# Tbce Tubulin-specific chaperone E, Mus musculus

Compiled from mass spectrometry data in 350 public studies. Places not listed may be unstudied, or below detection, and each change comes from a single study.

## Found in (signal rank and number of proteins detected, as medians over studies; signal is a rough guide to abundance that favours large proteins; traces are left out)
  peripheral nerve | #490 of 2900 (1 study)
  cortical astrocytes | #980 of 6500 (1 study)
  MH22a cells | #1200 of 6300 (1 study)
  lens fiber cells | #790 of 2300 (1 study)
  N9 microglia | #1300 of 6300 (1 study)
  mini-oocytes | #1500 of 6000 (1 study)
  MIN6 cells | #1800 of 8300 (1 study)
  cancer-associated fibroblasts | #1600 of 5500 (1 study)
  NSC-34 cells | #1700 of 6300 (1 study)
  C2C12 cells | #1700 of 6100 (2 studies, 570 to 2800)
  cytotoxic T cells | #1900 of 6600 (5 studies, 1200 to 3100)
  muscle stem cells | #2000 of 6900 (1 study)
  LLC cells | #1900 of 5500 (1 study)
  lung adenocarcinoma cells | #1900 of 5500 (1 study)
  lymph node T cells | #2100 of 7000 (1 study)
  reticulocytes | #1200 of 2000 (1 study)
  spermatogonia | #2100 of 5900 (2 studies, 1700 to 2500)
  midbrain | #2000 of 5100 (1 study)
  activated CD4+ T cells | #1900 of 4800 (1 study)
  MutuDC cells | #2300 of 6400 (1 study)
  cortical neurons | #2200 of 5800 (6 studies, 1400 to 2900)
  subcutaneous adipose tissue | #2200 of 6200 (2 studies, 2000 to 2500)
  spermatocytes | #2400 of 7000 (1 study)
  CD8+ T cells | #2400 of 6600 (13 studies, middle half 1900 to 3200)
  muscle-tendon junction | #1700 of 3400 (1 study)
  Th2 cells | #2500 of 7200 (2 studies, 1800 to 3200)
  C2C12 myotubes | #1800 of 3600 (1 study)
  cortical neurons (Mus musculus with West Nile virus) | #2100 of 4800 (1 study)
  visceral adipose tissue | #2400 of 6300 (2 studies, 2200 to 2700)
  activated B cells | #2700 of 7800 (2 studies, 2500 to 2900)
  spinal cord | #2200 of 5300 (2 studies, 1900 to 2600)
  activated splenocytes | #2200 of 5000 (1 study)
  thalamus | #3000 of 8800 (1 study)
  blood progenitor cells | #2900 of 8300 (1 study)
  Th17 cells | #2500 of 6000 (1 study)
  astrocytes | #2600 of 6800 (2 studies, 1800 to 3500)
  prefrontal cortex | #2400 of 5600 (4 studies, 1500 to 2600)
  cerebral cortex | #2700 of 6800 (7 studies, 98 to 3600)
  bone marrow inflammatory monocytes | #2700 of 6700 (1 study)
  glomeruli | #3300 of 9700 (1 study)
  preosteoclasts | #2500 of 5600 (1 study)
  podocytes | #2900 of 7400 (1 study)
  primary neurons | #3200 of 9200 (1 study)
  embryonic cerebral cortex | #2700 of 6200 (2 studies, 2400 to 2900)
  hippocampal neurons | #2900 of 7300 (2 studies, 2400 to 3400)
  mast cells | #2800 of 6600 (1 study)
  lung neutrophils | #2200 of 4200 (1 study)
  full-grown oocytes | #2300 of 4200 (1 study)
  embryonic fibroblasts | #2800 of 6500 (17 studies, middle half 2200 to 3100)
  ML-1 cells | #3000 of 7000 (1 study)
  nucleus pulposus | #2300 of 4300 (1 study)
  spinal cord stem cell cultures | #2500 of 4900 (1 study)
  striatum | #2600 of 5400 (6 studies, 2000 to 3000)
  neocortex | #2600 of 5100 (1 study)
  B16 cells | #2700 of 5600 (1 study)
  lens | #2000 of 3100 (2 studies, 1800 to 2100)
  macrophages | #2700 of 5500 (2 studies, 2600 to 2800)
  skin fibroblasts | #2600 of 5400 (1 study)
  natural killer cells | #2500 of 4600 (1 study)
  heart left ventricle | #2500 of 4600 (2 studies, 2000 to 2900)
  bone marrow-derived macrophages | #2900 of 6300 (5 studies, 470 to 3900)
  T cells | #3100 of 7400 (1 study)
  spinal cord neural stem cells | #2700 of 5400 (1 study)
  lung fibroblasts | #3100 of 7100 (1 study)
  NIH-3T3 cells | #3000 of 6800 (3 studies, 520 to 4100)
  brain | #2900 of 6000 (28 studies, middle half 2600 to 3400)
  round spermatids | #2900 of 6100 (2 studies, 2800 to 3000)
  colon epithelial cells | #2900 of 6200 (2 studies, 2000 to 3900)
  iKras PDAC cells | #2700 of 5100 (1 study)
  pluripotent stem cells | #3100 of 7000 (1 study)
  pericytes | #2700 of 5000 (1 study)
  spinal cord macrophages | #3400 of 8400 (1 study)
  preCFU-E bone marrow progenitors | #2500 of 4400 (1 study)
  neuroblastoma tumor | #3400 of 8200 (2 studies, 2400 to 4500)
  bEnd.3 cells | #2800 of 5300 (2 studies, 2500 to 3200)
  hippocampus | #2800 of 5400 (20 studies, middle half 2500 to 3400)
  B cells | #3200 of 7000 (2 studies, 2400 to 4100)
  nucleus accumbens | #2900 of 5400 (1 study)
  kidney | #3000 of 6000 (9 studies, middle half 2000 to 4100)
  Hepa 1-6 cells | #3100 of 6100 (2 studies, 3000 to 3200)
  soleus muscle | #2800 of 4900 (4 studies, 1900 to 3200)
  embryonic stem cells | #2900 of 5200 (21 studies, middle half 2200 to 3200)
  spleen T cells | #2300 of 3300 (1 study)
  IMG microglial cells | #3500 of 7700 (2 studies, 2800 to 4200)
  bone marrow neutrophils | #2500 of 3800 (2 studies, 2200 to 2800)
  AML cells | #3000 of 5600 (1 study)
  inhibitory forebrain neurons | #2500 of 3800 (1 study)
  cortical cultures (Mus musculus with Human alphaherpesvirus 1) | #2600 of 4100 (1 study)
  retinal progenitor cells | #2800 of 4700 (1 study)
  sperm | #2700 of 4600 (2 studies, 2600 to 2900)
  gonadal white adipocytes | #3500 of 7600 (1 study)
  primary myoblasts | #2900 of 5000 (2 studies, 2600 to 3100)
  bone marrow | #3600 of 7600 (2 studies, 3400 to 3700)
  tenocytes | #3200 of 6200 (1 study)
  fibroblasts | #3700 of 7900 (1 study)
  brown adipose tissue | #3000 of 5300 (4 studies, 2700 to 3400)
  colon | #3900 of 8800 (3 studies, 3200 to 5400)
  LM3 cells | #3100 of 5800 (1 study)
  neural retina | #3300 of 6200 (2 studies, 2200 to 4300)
  corpus callosum | #3000 of 5100 (2 studies, 2600 to 3400)
  hematopoietic progenitor cells | #3400 of 6600 (1 study)
  naive CD4+ T cells | #2700 of 4200 (2 studies, 2400 to 3000)
  preMegE bone marrow progenitors | #2700 of 4200 (1 study)
  anterior presomitic mesoderm | #3600 of 7500 (1 study)
  Hoxb8-derived macrophages | #3000 of 5100 (2 studies, 2700 to 3300)
  posterior presomitic mesoderm | #3600 of 7400 (1 study)
  sciatic nerve | #3500 of 6700 (4 studies, 1900 to 4200)
  calvarial osteoblasts | #2900 of 4800 (1 study)
  blood myeloid cells | #3300 of 6000 (1 study)
  somites | #3700 of 7500 (1 study)
  right atrium | #3200 of 5500 (2 studies, 2800 to 3500)
  thoracic aorta | #3800 of 7900 (1 study)
  ovary | #3600 of 6900 (2 studies, 3500 to 3600)
  T-cell blasts | #2800 of 4100 (1 study)
  left atrium | #3100 of 5300 (2 studies, 2700 to 3500)
  pancreatic islets | #3700 of 7200 (4 studies, 3300 to 3800)
  cortex | #3200 of 5400 (2 studies, 2800 to 3600)
  CD4+ T cells | #3600 of 7100 (6 studies, 1700 to 4700)
  testis | #3800 of 7800 (4 studies, 3400 to 4500)
  dorsal root ganglion | #4100 of 8800 (2 studies, 4000 to 4200)
  right ventricle | #3100 of 4900 (2 studies, 2800 to 3300)
  cortical cultures | #2900 of 4200 (1 study)
  hypothalamus | #3500 of 6300 (5 studies, 2000 to 4300)
  hepatoma cells | #4100 of 8600 (1 study)
  heart | #3200 of 5100 (4 studies, 2200 to 3800)
  cultured microglia | #3700 of 7000 (1 study)
  lung | #3700 of 7000 (9 studies, middle half 2600 to 4600)
  liver | #3600 of 6400 (29 studies, middle half 3300 to 4100)
  skeletal muscle | #3000 of 4600 (5 studies, 1900 to 3900)
  epididymal white adipose tissue | #3500 of 6200 (3 studies, 2400 to 4000)
  CGR8 cells | #3500 of 6000 (1 study)
  mIMCD-3 cells | #3200 of 5100 (2 studies, 3000 to 3500)
  gastruloids | #3200 of 5000 (1 study)
  paw skin | #3800 of 6900 (2 studies, 3500 to 4100)
  B16-F10 cells | #3900 of 7400 (1 study)
  marginal zone B cells | #3200 of 4900 (1 study)
  splenic marginal zone B cells | #3200 of 4900 (1 study)
  spleen | #4000 of 7800 (8 studies, middle half 3400 to 4200)
  embryo head | #3900 of 7400 (1 study)
  cardiac outflow tract | #3700 of 6200 (1 study)
  RAW264.7 cells | #3600 of 6200 (1 study)
  left ventricle | #3300 of 4900 (3 studies, 2900 to 3300)
  forebrain | #4100 of 7600 (1 study)
  brain endothelial cells | #4000 of 7200 (1 study)
  immortalized bone marrow-derived macrophages | #3500 of 5100 (1 study)
  cerebellum | #3900 of 6000 (3 studies, 3000 to 4000)
  microglia | #4200 of 7200 (4 studies, 3400 to 4900)
  gonadal adipose tissue | #4000 of 6400 (1 study)
  embryo | #3800 of 5700 (1 study)
  subcutaneous white adipose tissue | #4200 of 6900 (2 studies, 4000 to 4400)
  small intestine | #4200 of 6900 (1 study)
  femur | #4100 of 6200 (1 study)
  Ba/F3 cells | #3900 of 5700 (1 study)
  liver sinusoidal endothelial cells | #4200 of 6500 (1 study)
  BV-2 cells | #4400 of 7100 (2 studies, 3800 to 5000)
  kidney glomerulus | #4900 of 8800 (1 study)
  adipose tissue | #4200 of 6500 (1 study)
  diaphragm | #4100 of 6100 (1 study)
  retina | #4600 of 7500 (2 studies, 4200 to 5000)
  thymus | #4800 of 8000 (1 study)
  pancreatic cancer cells | #4600 of 7100 (1 study)
  intestinal epithelial cells | #4700 of 7300 (1 study)
  intestine | #5000 of 7800 (2 studies, 4800 to 5100)
  pancreas | #5300 of 7900 (1 study)

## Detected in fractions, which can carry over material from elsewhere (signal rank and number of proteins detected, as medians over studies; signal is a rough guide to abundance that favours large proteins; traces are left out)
  cerebral cortex, cytosol | #2200 of 8200 (1 study)
  hippocampus, cytosol | #2200 of 7800 (1 study)
  cerebral cortex, synaptoneurosomes | #2300 of 8600 (1 study)
  bone marrow, cytoplasm | #2300 of 8000 (1 study)

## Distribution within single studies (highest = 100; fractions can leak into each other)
  brain 100, liver 47, kidney 39
  cultured microglia 100, BV-2 cells 37, microglia 34
  fractions of neural stem cells: cytosol 100, whole 54, nucleus 20

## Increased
  LPS + IL-4 stimulation vs naive — primary B cells from mouse lymph nodes, activated in culture — 4.4-fold (n=3)
  activated vs naive — primary B cells from mouse lymph nodes — 2.9-fold (n=3)
  LPS and IL-4 (24 h) vs naive — CD19+ B cells sorted from lymph nodes of adult C57BL/6 mice — 2-fold (n=3)
  anti-CD40 (40 h) vs naive — B cells purified from lymph nodes of adult C57BL/6 mice — 1.8-fold (n=3)
  anti-CD40 + IL-4 (40 h) vs naive — B cells purified from lymph nodes of adult C57BL/6 mice — 2.4-fold (n=3)
  anti-IgM (40 h) vs naive — B cells purified from lymph nodes of adult C57BL/6 mice — 2.3-fold (n=3)
  anti-IgM + anti-CD40 (40 h) vs naive — B cells purified from lymph nodes of adult C57BL/6 mice — 2.5-fold (n=3); this study has 2 more such comparisons
  leukemia with heterozygous mutant IL7R vs control pro/pre-B cells — sorted CD45-intermediate B220-intermediate IgM-negative pro- and pre-B cell precursors from bone marrow of mice — 1.7-fold (n=3)
  leukemia with homozygous mutant IL7R vs control pro/pre-B cells — sorted CD45-intermediate B220-intermediate IgM-negative pro- and pre-B cell precursors from bone marrow of mice — 1.7-fold (n=3)
  CD3/CD28 stimulation for 48 h vs not stimulated, Foxk1 knockout — CD8+ T cells from wild-type mice — 2.1-fold (n=4)
  48 h vs 0 h — mouse embryonic stem cell-derived gastruloids — 1.5-fold (n=3)
  heterozygous Chchd10 mutant knock-in vs wild type — heart tissue of mice — 1.5-fold (n=4)
  cardiac-specific Cox10 knockout vs wild type — heart of young mice — 1.5-fold (n=5)
  hepatocyte Tsc1 knockout with RagA GTP vs wild type — livers of adult female mice after 24 h fasting — 1.4-fold (n=4)
  hepatocyte-specific Atg7 knockout vs control — cytoplasmic fraction of livers from 3-month-old C57BL/6 mice — 2.3-fold
  hepatocyte Atg7 knockout with p62 S351A vs control — cytoplasmic fraction of livers from 3-month-old C57BL/6 mice — 4.3-fold
  HCC recurrence vs no recurrence — distant normal liver tissue of mice with hepatocellular carcinoma — 2.5-fold (n=7)
  32 °C vs 37 °C, both in 350 mOsm/l medium — quiescent primary lung fibroblasts from mice, grown to confluence in culture — 1.6-fold (n=2)
  Neisseria OMVs (50 µg/mL, 24 h) vs PBS — mouse macrophages in culture — 1.5-fold (n=3)
  4F mini-oocytes (day 21) vs in vivo fully grown oocytes — oocyte-like cells (mini-oocytes) induced in culture from mouse embryonic stem cells vs fully grown oocytes collected from ovaries of mice — 3.1-fold (n=3)
  8F mini-oocytes (day 21) vs in vivo fully grown oocytes — oocyte-like cells (mini-oocytes) induced in culture from mouse embryonic stem cells vs fully grown oocytes collected from ovaries of mice — 2.8-fold (n=3)
  P0 vs E17 — neocortex lysate of CD-1 mice — 1.5-fold (n=3)

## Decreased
  rapamycin vs no rapamycin, both with anti-IgM + anti-CD40 + IL-4 — primary B cells from mouse lymph nodes, activated in culture — 1.6-fold (n=3)
  ZNG1 mutant vs wild type, both with Beng50 — cultured mouse cells with mutant ZNG1 vs cultured mouse cells with wild-type ZNG1 — 2.5-fold (n=4)
  CYLD-deficient vs wild-type, day 3 of reprogramming — mouse embryonic fibroblasts and early iPSC colonies during reprogramming with Yamanaka factors — 1.8-fold (n=3)
  CYLD-deficient vs wild-type, day 4 of reprogramming — mouse embryonic fibroblasts and early iPSC colonies during reprogramming with Yamanaka factors — 1.8-fold (n=3)
  Ndufs4 knockout vs non-targeting control — allograft tumors of mouse melanoma cells grown in C57BL/6 mice — 1.4-fold (n=4)
  postnatal day 15 vs day 10 — oocytes isolated from mouse ovaries — 2.3-fold (n=6)
  early pachytene vs zygotene spermatocytes — sorted male germ cells from mouse testis — 1.7-fold (n=3)
  4 weeks vs 1 week of age — spleen of C57BL/6J mice — 1.6-fold (n=10)

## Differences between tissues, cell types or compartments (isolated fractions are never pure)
  brain capillary fraction vs whole brain lysate — Mus musculus — quantified only in whole brain (n=4)
  kidney vs brain — Mus musculus — 2.6-fold lower (n=2)
  kidney vs brain — Mus musculus — 1.5-fold lower (n=2)
  liver vs brain — Mus musculus — 2.1-fold lower (n=2)
  liver vs brain — Mus musculus — 1.5-fold lower (n=2)
  nucleus vs whole cell input — mouse neural stem cells — 2.7-fold lower (n=4)
  nucleus vs cytosol — mouse neural stem cells — 4.9-fold lower (n=4)